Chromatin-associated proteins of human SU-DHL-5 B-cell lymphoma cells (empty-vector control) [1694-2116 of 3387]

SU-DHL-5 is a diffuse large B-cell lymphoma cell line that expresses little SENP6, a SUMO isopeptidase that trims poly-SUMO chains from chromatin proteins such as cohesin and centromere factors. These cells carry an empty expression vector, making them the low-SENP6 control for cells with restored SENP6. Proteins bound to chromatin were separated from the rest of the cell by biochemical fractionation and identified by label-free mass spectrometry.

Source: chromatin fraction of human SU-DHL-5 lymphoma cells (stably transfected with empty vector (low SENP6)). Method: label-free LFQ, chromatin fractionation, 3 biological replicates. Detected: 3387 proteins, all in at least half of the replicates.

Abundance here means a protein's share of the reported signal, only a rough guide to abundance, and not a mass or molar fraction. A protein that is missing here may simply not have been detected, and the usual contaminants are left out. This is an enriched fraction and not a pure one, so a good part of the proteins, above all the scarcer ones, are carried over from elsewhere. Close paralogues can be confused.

| gene | name | abundance (ppm) |
| --- | --- | --- |
| TMEM205 | Transmembrane protein 205 | 78 |
| UQCRC1 | Cytochrome b-c1 complex subunit 1, mitochondrial | 78 |
| MTAP | S-methyl-5'-thioadenosine phosphorylase | 78 |
| WDR55 | WD repeat-containing protein 55 | 78 |
| EDC3 | Enhancer of mRNA-decapping protein 3 | 78 |
| GNAI3 | Guanine nucleotide-binding protein G(i) subunit alpha-3 | 78 |
| TIGAR | Fructose-2,6-bisphosphatase TIGAR | 78 |
| COMMD3 | COMM domain-containing protein 3 | 78 |
| EIF4G2 | Eukaryotic translation initiation factor 4 gamma 2 | 78 |
| REPIN1 | DNA-binding protein REPIN1 | 78 |
| NECAP2 | Adaptin ear-binding coat-associated protein 2 | 78 |
| ZPR1 | Zinc finger protein ZPR1 | 78 |
| UPF1 | Regulator of nonsense transcripts 1 | 78 |
| ARHGEF1 | Rho guanine nucleotide exchange factor 1 | 78 |
| PIGS | GPI-anchor transamidase component PIGS | 78 |
| SNIP1 | Smad nuclear-interacting protein 1 | 78 |
| MED4 | Mediator of RNA polymerase II transcription subunit 4 | 77 |
| EMC2 | ER membrane protein complex subunit 2 | 77 |
| PPP2R2A | Serine/threonine-protein phosphatase 2A 55 kDa regulatory subunit B alpha isoform | 77 |
| PHF3 | PHD finger protein 3 | 77 |
| LYPLA2 | Acyl-protein thioesterase 2 | 77 |
| EIF3I | Eukaryotic translation initiation factor 3 subunit I | 77 |
| PTRH2 | Peptidyl-tRNA hydrolase 2, mitochondrial | 77 |
| PTPA | Serine/threonine-protein phosphatase 2A activator | 77 |
| SEC24C | Protein transport protein Sec24C | 77 |
| CACTIN | Splicing factor Cactin | 77 |
| RBX1 | E3 ubiquitin-protein ligase RBX1 | 77 |
| PABPC4 | Polyadenylate-binding protein 4 | 76 |
| BZW2 | eIF5-mimic protein 1 | 76 |
| DST | Dystonin | 76 |
| METTL14 | N(6)-adenosine-methyltransferase non-catalytic subunit METTL14 | 76 |
| SNAP23 | Synaptosomal-associated protein 23 | 76 |
| NIPSNAP1 | Protein NipSnap homolog 1 | 76 |
| RERE | Arginine-glutamic acid dipeptide repeats protein | 76 |
| PPP2R5D | Serine/threonine-protein phosphatase 2A 56 kDa regulatory subunit delta isoform | 76 |
| CTDSPL2 | CTD small phosphatase-like protein 2 | 76 |
| NLRP2 | NACHT, LRR and PYD domains-containing protein 2 | 76 |
| CSNK2A2 | Casein kinase II subunit alpha' | 76 |
| TOMM22 | Mitochondrial import receptor subunit TOM22 homolog | 76 |
| XPO4 | Exportin-4 | 76 |
| SMARCAD1 | SWI/SNF-related matrix-associated actin-dependent regulator of chromatin subfamily A containing DEAD/H box 1 | 76 |
| TFIP11 | Tuftelin-interacting protein 11 | 76 |
| SEC31A | Protein transport protein Sec31A | 76 |
| GTF3C1 | General transcription factor 3C polypeptide 1 | 76 |
| HLA-DRB1 | HLA class II histocompatibility antigen, DRB1 beta chain | 76 |
| LSM3 | U6 snRNA-associated Sm-like protein LSm3 | 75 |
| DNTTIP1 | Deoxynucleotidyltransferase terminal-interacting protein 1 | 75 |
| PPM1A | Protein phosphatase 1A | 75 |
| NFYA | Nuclear transcription factor Y subunit alpha | 75 |
| ARID1A | AT-rich interactive domain-containing protein 1A | 75 |
| MAP1LC3B2/MAP1LC3B | Microtubule-associated protein 1 light chain 3 beta 2 | 75 |
| PTPN7 | Tyrosine-protein phosphatase non-receptor type 7 | 75 |
| IPO11 | Importin-11 | 75 |
| HLA-B | HLA class I histocompatibility antigen, B alpha chain | 75 |
| AHCTF1 | Protein ELYS | 75 |
| ATF7IP | Activating transcription factor 7-interacting protein 1 | 74 |
| MED8 | Mediator of RNA polymerase II transcription subunit 8 | 74 |
| GGA2 | ADP-ribosylation factor-binding protein GGA2 | 74 |
| RBMX2 | RNA-binding motif protein, X-linked 2 | 74 |
| DCTN2 | Dynactin subunit 2 | 74 |
| CLINT1 | Clathrin interactor 1 | 74 |
| TMEM33 | Transmembrane protein 33 | 74 |
| OXCT1 | Succinyl-CoA:3-ketoacid coenzyme A transferase 1, mitochondrial | 74 |
| JPT2 | Jupiter microtubule associated homolog 2 | 74 |
| SCFD1 | Sec1 family domain-containing protein 1 | 74 |
| ARPC5 | Actin-related protein 2/3 complex subunit 5 | 74 |
| BCL10 | B-cell lymphoma/leukemia 10 | 74 |
| ADRM1 | Proteasomal ubiquitin receptor ADRM1 | 74 |
| TPP2 | Tripeptidyl-peptidase 2 | 74 |
| AP2A1 | AP-2 complex subunit alpha-1 | 74 |
| METTL16 | RNA N(6)-adenosine-methyltransferase METTL16 | 74 |
| NRF1 | Nuclear respiratory factor 1 | 74 |
| SRPK1 | SRSF protein kinase 1 | 74 |
| TMED7 | Transmembrane emp24 domain-containing protein 7 | 74 |
| PAK1IP1 | p21-activated protein kinase-interacting protein 1 | 74 |
| ISG20 | Interferon-stimulated gene 20 kDa protein | 74 |
| RGS10 | Regulator of G-protein signaling 10 | 74 |
| KDM2B | Lysine-specific demethylase 2B | 74 |
| SURF6 | Surfeit locus protein 6 | 74 |
| PSMF1 | Proteasome inhibitor PI31 subunit | 73 |
| MECP2 | Methyl-CpG-binding protein 2 | 73 |
| SLC3A2 | Amino acid transporter heavy chain SLC3A2 | 73 |
| GIT2 | ARF GTPase-activating protein GIT2 | 73 |
| POLA2 | DNA polymerase alpha subunit B | 73 |
| ATP13A1 | Endoplasmic reticulum transmembrane helix translocase | 73 |
| SURF4 | Surfeit locus protein 4 | 73 |
| FXR1 | RNA-binding protein FXR1 | 73 |
| NLE1 | Notchless protein homolog 1 | 73 |
| BCL6 | B-cell lymphoma 6 protein | 73 |
| CCDC124 | Coiled-coil domain-containing protein 124 | 73 |
| RAB8B | Ras-related protein Rab-8B | 73 |
| INTS1 | Integrator complex subunit 1 | 73 |
| PBK | Lymphokine-activated killer T-cell-originated protein kinase | 73 |
| RPP30 | Ribonuclease P protein subunit p30 | 73 |
| PSMA2 | Proteasome subunit alpha type-2 | 73 |
| BTK | Tyrosine-protein kinase BTK | 72 |
| KIF5B | Kinesin-1 heavy chain | 72 |
| THOC7 | THO complex subunit 7 | 72 |
| LRRC47 | Leucine-rich repeat-containing protein 47 | 72 |
| SYNE2 | Nesprin-2 | 72 |
| CTPS1 | CTP synthase 1 | 72 |
| ZNF281 | Zinc finger protein 281 | 72 |
| CXorf38 | Uncharacterized protein CXorf38 | 72 |
| WAC | WW domain-containing adapter protein with coiled-coil | 72 |
| TXLNA | Alpha-taxilin | 72 |
| PLEC | Plectin | 72 |
| ARL8A | ADP-ribosylation factor-like protein 8A | 72 |
| IARS2 | Isoleucine--tRNA ligase, mitochondrial | 72 |
| TIPRL | TIP41-like protein | 72 |
| HMOX2 | Heme oxygenase 2 | 72 |
| VBP1 | Prefoldin subunit 3 | 72 |
| RAB35 | Ras-related protein Rab-35 | 72 |
| SNX6 | Sorting nexin-6 | 71 |
| MEN1 | Menin | 71 |
| MZB1 | Marginal zone B- and B1-cell-specific protein | 71 |
| PLIN3 | Perilipin-3 | 71 |
| NKAP | NF-kappa-B-activating protein | 71 |
| PAFAH1B3 | Platelet-activating factor acetylhydrolase IB subunit alpha1 | 71 |
| COPG2 | Coatomer subunit gamma-2 | 71 |
| DHFR/DHFR2 | Dihydrofolate reductase | 71 |
| GOLGB1 | Golgin subfamily B member 1 | 71 |
| ZNF346 | Zinc finger protein 346 | 71 |
| KDM4C | Lysine-specific demethylase 4C | 71 |
| YJU2 | Splicing factor YJU2 | 71 |
| UMPS | Uridine 5'-monophosphate synthase | 71 |
| KDM3A | Lysine-specific demethylase 3A | 71 |
| AKAP17A | A-kinase anchor protein 17A | 71 |
| ZNF22 | Zinc finger protein 22 | 71 |
| POLR3C | DNA-directed RNA polymerase III subunit RPC3 | 71 |
| KTN1 | Kinectin | 71 |
| ASMTL | Probable bifunctional dTTP/UTP pyrophosphatase/methyltransferase protein | 70 |
| KIF2C | Kinesin-like protein KIF2C | 70 |
| RAB2A | Ras-related protein Rab-2A | 70 |
| MOGS | Mannosyl-oligosaccharide glucosidase | 70 |
| NOP53 | Ribosome biogenesis protein NOP53 | 70 |
| CHTF18 | Chromosome transmission fidelity protein 18 homolog | 70 |
| TDP1 | Tyrosyl-DNA phosphodiesterase 1 | 70 |
| HMG20B | SWI/SNF-related matrix-associated actin-dependent regulator of chromatin subfamily E member 1-related | 70 |
| RBMXL1 | RNA binding motif protein, X-linked-like-1 | 70 |
| IDH3B | Isocitrate dehydrogenase [NAD] subunit beta, mitochondrial | 70 |
| MEF2C | Myocyte-specific enhancer factor 2C | 70 |
| WRNIP1 | ATPase WRNIP1 | 70 |
| UGGT1 | UDP-glucose:glycoprotein glucosyltransferase 1 | 70 |
| SPTAN1 | Spectrin alpha chain, non-erythrocytic 1 | 70 |
| WIPF1 | WAS/WASL-interacting protein family member 1 | 69 |
| RRM1 | Ribonucleoside-diphosphate reductase large subunit | 69 |
| IFT25 | Intraflagellar transport protein 25 homolog | 69 |
| NCOR1 | Nuclear receptor corepressor 1 | 69 |
| PRPF39 | Pre-mRNA-processing factor 39 | 69 |
| AURKB | Aurora kinase B | 69 |
| SPTY2D1 | Protein SPT2 homolog | 69 |
| IRF2BP2 | Interferon regulatory factor 2-binding protein 2 | 69 |
| H2BC13 | Histone H2B type 1-L | 69 |
| NAA50 | N-alpha-acetyltransferase 50 | 69 |
| LYPLAL1 | Lysophospholipase-like protein 1 | 69 |
| UQCRFS1/UQCRFS1P1 | Cytochrome b-c1 complex subunit Rieske, mitochondrial | 69 |
| PHF8 | Histone lysine demethylase PHF8 | 69 |
| FADD | FAS-associated death domain protein | 69 |
| GTF3C3 | General transcription factor 3C polypeptide 3 | 69 |
| MKNK2 | MAP kinase-interacting serine/threonine-protein kinase 2 | 69 |
| FKBP11 | Peptidyl-prolyl cis-trans isomerase FKBP11 | 68 |
| ACSL4 | Long-chain-fatty-acid--CoA ligase 4 | 68 |
| WDR70 | WD repeat-containing protein 70 | 68 |
| G3BP2 | Ras GTPase-activating protein-binding protein 2 | 68 |
| DERL1 | Derlin-1 | 68 |
| RIC8A | Chaperone Ric-8A | 68 |
| DNAJB4 | DnaJ homolog subfamily B member 4 | 68 |
| WDR26 | WD repeat-containing protein 26 | 68 |
| HINT2 | Adenosine 5'-monophosphoramidase HINT2 | 68 |
| CSTF2T | Cleavage stimulation factor subunit 2 tau variant | 68 |
| BUD31 | Protein BUD31 homolog | 68 |
| PSMG1 | Proteasome assembly chaperone 1 | 68 |
| IRF8 | Interferon regulatory factor 8 | 68 |
| SPAG7 | Sperm-associated antigen 7 | 68 |
| DCPS | m7GpppX diphosphatase | 68 |
| RPL36A | Large ribosomal subunit protein eL42 | 68 |
| TCF3 | Transcription factor E2-alpha | 68 |
| SAP130 | Histone deacetylase complex subunit SAP130 | 68 |
| HPRT1 | Hypoxanthine-guanine phosphoribosyltransferase | 67 |
| TOMM34 | Mitochondrial import receptor subunit TOM34 | 67 |
| ZNF830 | Zinc finger protein 830 | 67 |
| IWS1 | Protein IWS1 homolog | 67 |
| DBR1 | Lariat debranching enzyme | 67 |
| GTF2H2C/GTF2H2 | General transcription factor IIH subunit 2-like protein | 67 |
| PPP1R12A | Protein phosphatase 1 regulatory subunit 12A | 67 |
| KDM2A | Lysine-specific demethylase 2A | 67 |
| TRRAP | Transformation/transcription domain-associated protein | 67 |
| TAPBP | Tapasin | 67 |
| DDX55 | ATP-dependent RNA helicase DDX55 | 67 |
| NSD3 | Histone-lysine N-methyltransferase NSD3 | 67 |
| PITPNB | Phosphatidylinositol transfer protein beta isoform | 67 |
| DHX33 | ATP-dependent RNA helicase DHX33 | 67 |
| LAP3 | Cytosol aminopeptidase | 67 |
| ORC4 | Origin recognition complex subunit 4 | 67 |
| NR3C1 | Glucocorticoid receptor | 66 |
| TFRC | Transferrin receptor protein 1 | 66 |
| WIZ | Protein Wiz | 66 |
| TRAPPC3 | Trafficking protein particle complex subunit 3 | 66 |
| RSBN1 | Lysine-specific demethylase 9 | 66 |
| DNAJC17 | DnaJ homolog subfamily C member 17 | 66 |
| SH3KBP1 | SH3 domain-containing kinase-binding protein 1 | 66 |
| MPHOSPH6 | M-phase phosphoprotein 6 | 66 |
| UBE2V2 | Ubiquitin-conjugating enzyme E2 variant 2 | 66 |
| SEC62 | Translocation protein SEC62 | 66 |
| SASH3 | SAM and SH3 domain-containing protein 3 | 66 |
| KRI1 | Protein KRI1 homolog | 66 |
| UBLCP1 | Ubiquitin-like domain-containing CTD phosphatase 1 | 66 |
| UBE2R2 | Ubiquitin-conjugating enzyme E2 R2 | 65 |
| SMC5 | Structural maintenance of chromosomes protein 5 | 65 |
| EXOSC8 | Exosome complex component RRP43 | 65 |
| EYA3 | Protein phosphatase EYA3 | 65 |
| DNAJB6 | DnaJ homolog subfamily B member 6 | 65 |
| DNAAF5 | Dynein axonemal assembly factor 5 | 65 |
| VAV1 | Proto-oncogene vav | 65 |
| POU2AF1 | POU domain class 2-associating factor 1 | 65 |
| KDM5C | Lysine-specific demethylase 5C | 65 |
| GTF3C5 | General transcription factor 3C polypeptide 5 | 65 |
| IRF2BP1 | Interferon regulatory factor 2-binding protein 1 | 65 |
| CDK7 | Cyclin-dependent kinase 7 | 65 |
| PSMA3 | Proteasome subunit alpha type-3 | 65 |
| KIFC1 | Kinesin-like protein KIFC1 | 65 |
| ANAPC5 | Anaphase-promoting complex subunit 5 | 65 |
| PGLS | 6-phosphogluconolactonase | 65 |
| TYMS | Thymidylate synthase | 65 |
| PDXDC1 | Pyridoxal-dependent decarboxylase domain-containing protein 1 | 65 |
| NOB1 | RNA-binding protein NOB1 | 65 |
| IDH3A | Isocitrate dehydrogenase [NAD] subunit alpha, mitochondrial | 65 |
| MORC2 | ATPase MORC2 | 65 |
| PRPSAP2 | Phosphoribosyl pyrophosphate synthase-associated protein 2 | 65 |
| HDHD5 | Haloacid dehalogenase-like hydrolase domain-containing 5 | 64 |
| VAMP8 | Vesicle-associated membrane protein 8 | 64 |
| PMPCB | Mitochondrial-processing peptidase subunit beta | 64 |
| RBPJ | Recombining binding protein suppressor of hairless | 64 |
| PTPRC | Receptor-type tyrosine-protein phosphatase C | 64 |
| ELMO1 | Engulfment and cell motility protein 1 | 64 |
| PNKP | Bifunctional polynucleotide phosphatase/kinase | 64 |
| SRP68 | Signal recognition particle subunit SRP68 | 64 |
| COLGALT1 | Procollagen galactosyltransferase 1 | 64 |
| MCTS1/MCTS2 | Malignant T-cell-amplified sequence 1 | 64 |
| SLC16A1 | Monocarboxylate transporter 1 | 64 |
| EZH2 | Histone-lysine N-methyltransferase EZH2 | 64 |
| PPP4R2 | Serine/threonine-protein phosphatase 4 regulatory subunit 2 | 64 |
| SUPT4H1 | Transcription elongation factor SPT4 | 64 |
| NUDT1 | Oxidized purine nucleoside triphosphate hydrolase | 64 |
| INTS9 | Integrator complex subunit 9 | 64 |
| UHRF2 | E3 ubiquitin-protein ligase UHRF2 | 64 |
| EIF2A | Eukaryotic translation initiation factor 2A | 64 |
| AP3D1 | AP-3 complex subunit delta-1 | 64 |
| UROD | Uroporphyrinogen decarboxylase | 64 |
| STAT5B/STAT5A | Signal transducer and activator of transcription 5B | 64 |
| TES | Testin | 64 |
| NDC1 | Nucleoporin NDC1 | 64 |
| EIF3M | Eukaryotic translation initiation factor 3 subunit M | 64 |
| PCYT1A/PCYT1B | Choline-phosphate cytidylyltransferase A | 63 |
| CISD2 | CDGSH iron-sulfur domain-containing protein 2 | 63 |
| DIDO1 | Death-inducer obliterator 1 | 63 |
| BBX | HMG box transcription factor BBX | 63 |
| GNG5 | Guanine nucleotide-binding protein G(I)/G(S)/G(O) subunit gamma-5 | 63 |
| CXCR4 | C-X-C chemokine receptor type 4 | 63 |
| WDR76 | WD repeat-containing protein 76 | 63 |
| EEFSEC | Selenocysteine-specific elongation factor | 63 |
| WASF2 | Actin-binding protein WASF2 | 63 |
| MGMT | Methylated-DNA--protein-cysteine methyltransferase | 63 |
| EHMT2 | Histone-lysine N-methyltransferase EHMT2 | 63 |
| GET3 | ATPase GET3 | 63 |
| PGM2 | Phosphopentomutase | 63 |
| UBAP2L | Ubiquitin-associated protein 2-like | 63 |
| TRUB1 | Pseudouridylate synthase TRUB1 | 63 |
| NMD3 | 60S ribosomal export protein NMD3 | 63 |
| ELL3 | RNA polymerase II elongation factor ELL3 | 63 |
| NXF1 | Nuclear RNA export factor 1 | 63 |
| TLK2 | Serine/threonine-protein kinase tousled-like 2 | 62 |
| PMS2 | Mismatch repair endonuclease PMS2 | 62 |
| ADSS2 | Adenylosuccinate synthetase isozyme 2 | 62 |
| ATXN2L | Ataxin-2-like protein | 62 |
| CCDC137 | Coiled-coil domain-containing protein 137 | 62 |
| WDR89 | WD repeat-containing protein 89 | 62 |
| IRF3 | Interferon regulatory factor 3 | 62 |
| UBE2G1 | Ubiquitin-conjugating enzyme E2 G1 | 62 |
| CFAP298 | Cilia- and flagella-associated protein 298 | 62 |
| UGDH | UDP-glucose 6-dehydrogenase | 62 |
| GLUD1/GLUD2 | Glutamate dehydrogenase 1, mitochondrial | 62 |
| TIMM44 | Mitochondrial import inner membrane translocase subunit TIM44 | 62 |
| NVL | Nuclear valosin-containing protein-like | 62 |
| SCCPDH | Saccharopine dehydrogenase-like oxidoreductase | 62 |
| CCDC51 | Mitochondrial potassium channel | 62 |
| SAAL1 | Protein SAAL1 | 62 |
| CNP | 2',3'-cyclic-nucleotide 3'-phosphodiesterase | 62 |
| KMT2B | Histone-lysine N-methyltransferase 2B | 62 |
| PSAT1 | Phosphoserine aminotransferase | 62 |
| SDHB | Succinate dehydrogenase [ubiquinone] iron-sulfur subunit, mitochondrial | 62 |
| GCC2 | GRIP and coiled-coil domain-containing protein 2 | 62 |
| FDXR | NADPH:adrenodoxin oxidoreductase, mitochondrial | 62 |
| NEIL1 | Endonuclease 8-like 1 | 62 |
| EBF1/EBF3 | Transcription factor COE1 | 61 |
| ABCF1 | ATP-binding cassette sub-family F member 1 | 61 |
| USP9X | Ubiquitin carboxyl-terminal hydrolase 9X | 61 |
| HACD2 | Very-long-chain (3R)-3-hydroxyacyl-CoA dehydratase 2 | 61 |
| EMC1 | ER membrane protein complex subunit 1 | 61 |
| USP22 | Ubiquitin carboxyl-terminal hydrolase 22 | 61 |
| ECPAS | Proteasome adapter and scaffold protein ECM29 | 61 |
| MANF | Mesencephalic astrocyte-derived neurotrophic factor | 61 |
| PHPT1 | 14 kDa phosphohistidine phosphatase | 61 |
| TRAM1 | Translocating chain-associated membrane protein 1 | 61 |
| DDX20 | Probable ATP-dependent RNA helicase DDX20 | 61 |
| CAT | Catalase | 61 |
| NSMCE1 | Non-structural maintenance of chromosomes element 1 homolog | 61 |
| ANAPC7 | Anaphase-promoting complex subunit 7 | 61 |
| IKBIP | Inhibitor of nuclear factor kappa-B kinase-interacting protein | 61 |
| MAX | Protein max | 61 |
| COPS5 | COP9 signalosome complex subunit 5 | 61 |
| TAF6 | Transcription initiation factor TFIID subunit 6 | 61 |
| TXNL4A | Thioredoxin-like protein 4A | 61 |
| PDLIM1 | PDZ and LIM domain protein 1 | 61 |
| POLA1 | DNA polymerase alpha catalytic subunit | 61 |
| PRKAR2B | cAMP-dependent protein kinase type II-beta regulatory subunit | 61 |
| UBQLN4 | Ubiquilin-4 | 60 |
| GCN1 | Stalled ribosome sensor GCN1 | 60 |
| SNX12 | Sorting nexin-12 | 60 |
| ELAC2 | Zinc phosphodiesterase ELAC protein 2 | 60 |
| AICDA | Single-stranded DNA cytosine deaminase | 60 |
| TMEM209 | Transmembrane protein 209 | 60 |
| HMGCL | Hydroxymethylglutaryl-CoA lyase, mitochondrial | 60 |
| MEAF6 | Chromatin modification-related protein MEAF6 | 60 |
| GCHFR | GTP cyclohydrolase 1 feedback regulatory protein | 60 |
| PPP2R5C | Serine/threonine-protein phosphatase 2A 56 kDa regulatory subunit gamma isoform | 60 |
| MED16 | Mediator of RNA polymerase II transcription subunit 16 | 60 |
| POLD4 | DNA polymerase delta subunit 4 | 60 |
| ALOX5 | Polyunsaturated fatty acid 5-lipoxygenase | 60 |
| ARL6IP5 | PRA1 family protein 3 | 60 |
| ATRX | Transcriptional regulator ATRX | 60 |
| TM9SF3 | Transmembrane 9 superfamily member 3 | 60 |
| PINX1 | PIN2/TERF1-interacting telomerase inhibitor 1 | 60 |
| UBL4A | Ubiquitin-like protein 4A | 60 |
| POLR3A | DNA-directed RNA polymerase III subunit RPC1 | 60 |
| ISY1 | Pre-mRNA-splicing factor ISY1 homolog | 60 |
| PPP6R1 | Serine/threonine-protein phosphatase 6 regulatory subunit 1 | 60 |
| MRGBP | MRG/MORF4L-binding protein | 60 |
| FANCD2 | Fanconi anemia group D2 protein | 60 |
| NFKB2 | Nuclear factor NF-kappa-B p100 subunit | 59 |
| PEA15 | Astrocytic phosphoprotein PEA-15 | 59 |
| ZCCHC9 | Zinc finger CCHC domain-containing protein 9 | 59 |
| CIAPIN1 | Anamorsin | 59 |
| SETDB1 | Histone-lysine N-methyltransferase SETDB1 | 59 |
| ATP6V1B2 | V-type proton ATPase subunit B, brain isoform | 59 |
| UBA5 | Ubiquitin-like modifier-activating enzyme 5 | 59 |
| ATF2 | Cyclic AMP-dependent transcription factor ATF-2 | 59 |
| COPE | Coatomer subunit epsilon | 59 |
| OSBP | Oxysterol-binding protein 1 | 59 |
| FAF1 | FAS-associated factor 1 | 59 |
| PPP4C | Serine/threonine-protein phosphatase 4 catalytic subunit | 59 |
| DSN1 | Kinetochore-associated protein DSN1 homolog | 59 |
| CALU | Calumenin | 59 |
| TOP3A | DNA topoisomerase 3-alpha | 59 |
| DYNC1I2 | Cytoplasmic dynein 1 intermediate chain 2 | 59 |
| DPF2 | Zinc finger protein ubi-d4 | 59 |
| SLFN11 | Schlafen family member 11 | 59 |
| SACM1L | Phosphatidylinositol-3-phosphatase SAC1 | 59 |
| MAP2K1 | Dual specificity mitogen-activated protein kinase kinase 1 | 59 |
| TK1 | Thymidine kinase, cytosolic | 58 |
| TBL2 | Transducin beta-like protein 2 | 58 |
| LRIF1 | Ligand-dependent nuclear receptor-interacting factor 1 | 58 |
| KIF4A | Chromosome-associated kinesin KIF4A | 58 |
| FAHD2A/FAHD2B | Oxaloacetate tautomerase FAHD2A, mitochondrial | 58 |
| UNC45A | Protein unc-45 homolog A | 58 |
| HARS1 | Histidine--tRNA ligase, cytoplasmic | 58 |
| KPNA6/KPNA5 | Importin subunit alpha-7 | 58 |
| MED23 | Mediator of RNA polymerase II transcription subunit 23 | 58 |
| TTC9C | Tetratricopeptide repeat protein 9C | 58 |
| ELOC | Elongin-C | 58 |
| PRIM1 | DNA primase small subunit | 58 |
| TPD52 | Tumor protein D52 | 57 |
| DDX31 | ATP-dependent DNA helicase DDX31 | 57 |
| PSME4 | Proteasome activator complex subunit 4 | 57 |
| CDK2 | Cyclin-dependent kinase 2 | 57 |
| RNGTT | mRNA-capping enzyme | 57 |
| ADK | Adenosine kinase | 57 |
| ATP6V1E1 | V-type proton ATPase subunit E 1 | 57 |
| KMT2A | Histone-lysine N-methyltransferase 2A | 57 |
| UBE3A | Ubiquitin-protein ligase E3A | 57 |
| UFD1 | Ubiquitin recognition factor in ER-associated degradation protein 1 | 57 |
| NFATC2IP | NFATC2-interacting protein | 57 |
| ARHGAP1 | Rho GTPase-activating protein 1 | 57 |
| ANKZF1 | tRNA endonuclease ANKZF1 | 56 |
| GNB3 | Guanine nucleotide-binding protein G(I)/G(S)/G(T) subunit beta-3 | 56 |
| XPNPEP1 | Xaa-Pro aminopeptidase 1 | 56 |
| HEXIM1 | Protein HEXIM1 | 56 |
| WDFY1 | WD repeat and FYVE domain-containing protein 1 | 56 |
| SUGP1 | SURP and G-patch domain-containing protein 1 | 56 |
| ZKSCAN8 | Zinc finger protein with KRAB and SCAN domains 8 | 56 |
| CBX8 | Chromobox protein homolog 8 | 56 |
| DCAF1 | DDB1- and CUL4-associated factor 1 | 56 |
| DHX8 | ATP-dependent RNA helicase DHX8 | 56 |
| TOE1 | Target of EGR1 protein 1 | 56 |
| TIMM50 | Mitochondrial import inner membrane translocase subunit TIM50 | 56 |
| HIRIP3 | HIRA-interacting protein 3 | 56 |
| LETM1 | Mitochondrial proton/calcium exchanger protein | 56 |
| TMEM43 | Transmembrane protein 43 | 56 |
| PREB | Guanine nucleotide-exchange factor SEC12 | 56 |
| NDUFA10 | NADH dehydrogenase [ubiquinone] 1 alpha subcomplex subunit 10, mitochondrial | 56 |
| STK24 | Serine/threonine-protein kinase 24 | 56 |
| RAB5B | Ras-related protein Rab-5B | 56 |
| APPL1 | DCC-interacting protein 13-alpha | 56 |
| MEMO1 | Protein MEMO1 | 56 |
| ATM | Serine-protein kinase ATM | 56 |
| SAR1B | Small COPII coat GTPase SAR1B | 55 |
| TTC4 | Tetratricopeptide repeat protein 4 | 55 |
| SEC23IP | SEC23-interacting protein | 55 |
| MIER1 | Mesoderm induction early response protein 1 | 55 |
| PMVK | Phosphomevalonate kinase | 55 |
| ECHS1 | Enoyl-CoA hydratase, mitochondrial | 55 |
| MYEF2 | Myelin expression factor 2 | 55 |
| REL | Proto-oncogene c-Rel | 55 |
| CLP1 | Polyribonucleotide 5'-hydroxyl-kinase Clp1 | 55 |
| EIF2B1 | Translation initiation factor eIF2B subunit alpha | 55 |
| UBE2K | Ubiquitin-conjugating enzyme E2 K | 55 |
| SPTLC1 | Serine palmitoyltransferase 1 | 55 |
| GINS3 | DNA replication complex GINS protein PSF3 | 55 |
| MDN1 | Midasin | 55 |
| DCAF7 | DDB1- and CUL4-associated factor 7 | 55 |
| RAB5A | Ras-related protein Rab-5A | 55 |
| MTF2 | Metal-response element-binding transcription factor 2 | 55 |
| GINS4 | DNA replication complex GINS protein SLD5 | 55 |